N-sulfoglucosamine sulfohydrolase (SGSH) in Equus caballus

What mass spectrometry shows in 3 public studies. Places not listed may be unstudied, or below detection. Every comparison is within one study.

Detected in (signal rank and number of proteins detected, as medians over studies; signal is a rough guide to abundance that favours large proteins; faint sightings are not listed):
- myofibroblasts — #1900 of 3200 (1 study)
- left atrium — #1700 of 2500 (1 study)
- superficial digital flexor tendon — #2500 of 4600 (1 study)
- deep digital flexor tendon — #2400 of 3900 (1 study)
- common digital extensor tendon — #2300 of 3800 (1 study)